**Mesocricetus auratus Atp5s – ATP synthase subunit s mitochondrial isoform X2**

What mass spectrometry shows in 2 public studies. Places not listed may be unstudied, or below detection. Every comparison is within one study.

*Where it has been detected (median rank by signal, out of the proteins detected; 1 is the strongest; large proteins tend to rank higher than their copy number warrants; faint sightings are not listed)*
- inferior colliculus; no. 2000 of 5000 (1 study)
- BHK-21 cells; no. 4700 of 7000 (1 study)

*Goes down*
- hamster BHK-21 fibroblast cells; 4 °C cold exposure vs 37 °C: 1.4x (n=4)